== trm141 (tRNA N(3)-methylcytidine methyltransferase trm141) in Schizosaccharomyces pombe ==

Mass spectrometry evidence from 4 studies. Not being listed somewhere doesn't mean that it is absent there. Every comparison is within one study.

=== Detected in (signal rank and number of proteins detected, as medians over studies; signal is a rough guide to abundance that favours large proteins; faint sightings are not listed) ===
* cultured cells	no. 2400 of 3600 (1 study)

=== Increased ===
* fission yeast p41-nmt1:slp1 cells grown in EMM; thiamine (6 h, slp1 repression) vs 0 h: 1.8× (n=4)

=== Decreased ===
* Schizosaccharomyces pombe whole-cell lysates; phosphate-free medium for 24 h vs before starvation: 1.7×
* culture medium of Schizosaccharomyces pombe cells grown in defined synthetic medium for 12 h; phosphate starvation for 12 h vs phosphate-replete medium: 1.6× (n=3)